Title: Arabidopsis thaliana AAO – L-ascorbate oxidase

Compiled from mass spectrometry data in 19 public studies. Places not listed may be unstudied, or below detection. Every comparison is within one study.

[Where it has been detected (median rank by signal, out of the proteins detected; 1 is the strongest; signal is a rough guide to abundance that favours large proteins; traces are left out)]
* shoot | #2100 of 6000 (3 studies, 370 to 2500)
* leaf | #1500 of 2800 (3 studies, 460 to 1700)
* leaf epidermis | #1700 of 3700 (1 study)
* leaf epidermis (Arabidopsis thaliana with Fusarium graminearum) | #1800 of 3600 (1 study)
* seedling | #2800 of 5800 (5 studies, 2100 to 4000)
* whole plant | #5300 of 8500 (2 studies, 4300 to 6400)

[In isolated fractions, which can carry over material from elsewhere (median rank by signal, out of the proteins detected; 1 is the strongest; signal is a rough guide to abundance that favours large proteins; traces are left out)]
* leaf apoplast, apoplastic fluid | #340 of 1400 (2 studies, 180 to 510)
* shoot, thylakoids | #590 of 2600 (1 study)
* leaf apoplast, apoplastic fluid (Arabidopsis thaliana with Albugo laibachii) | #590 of 2000 (1 study)
* leaf, cell wall | #650 of 2300 (1 study)

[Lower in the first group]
* ciaf1-1 mutant vs wild type Col-0 [leaves of mature rosette of Arabidopsis thaliana]: 1.6× (n=2)
* 72 h white light vs 0 h (etiolated) [whole seedlings of Arabidopsis thaliana Col-0 grown 3 days in the dark]: 5.8× (n=3)
* nitrogen starvation vs control with nitrogen [Arabidopsis thaliana Col-0 plants]: quantified only in control (n=4)
* nitrogen starvation vs control with nitrogen, in atg5 knockout [Arabidopsis thaliana plants]: 92× (n=4)
* carbon starvation vs control with carbon, in atg7 knockout [Arabidopsis thaliana plants]: 2.3× (n=4)
* nitrogen starvation vs control with nitrogen, in atg7 knockout [Arabidopsis thaliana plants]: 1.8× (n=4)